DHRS4L2 (Dehydrogenase/reductase SDR family member 4-like 2) in Homo sapiens

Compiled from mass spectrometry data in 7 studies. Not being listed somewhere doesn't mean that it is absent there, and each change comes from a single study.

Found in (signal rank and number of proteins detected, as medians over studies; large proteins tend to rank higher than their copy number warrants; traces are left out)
* primary hepatocytes — #440 of 1700 (1 study)
* HepaRG cells — #1100 of 2400 (1 study)
* kidney — #2100 of 6400 (1 study)
* hepatocyte spheroids — #1500 of 3100 (1 study)
* differentiated neurons — #1600 of 3200 (1 study)
* neuroepithelial stem cells — #2000 of 3200 (1 study)
* aortic smooth muscle cells — #2600 of 5300 (1 study)

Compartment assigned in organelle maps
* nucleus (UniProt gives secreted) — NCI-H727 cells

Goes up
* human neocortex-derived neuroepithelial stem cell cultures; 30 days of differentiation vs undifferentiated stem cells: 1.8-fold (n=3)
* human neocortex-derived neuroepithelial stem cell cultures; 60 days of differentiation vs undifferentiated stem cells: 2-fold (n=3)
* human neocortex-derived neuroepithelial stem cell cultures; 90 days of differentiation vs undifferentiated stem cells: 2.4-fold (n=3)
* human neocortex-derived neuroepithelial stem cell cultures; 120 days of differentiation vs undifferentiated stem cells: 1.6-fold (n=2)
* human iPSC-derived cardiomyocytes; day 60 vs day 5 of maturation, wild type: 4.6-fold (n=3)
* human iPSC-derived cardiomyocytes; day 60 vs day 5 of maturation, cTnC D65A mutant: 8.5-fold (n=3)
* human NCI-H1944 lung adenocarcinoma cells; IFN-γ (48 h) vs no IFN-γ, both with PTP4A1 siRNA: 1.3-fold (n=3)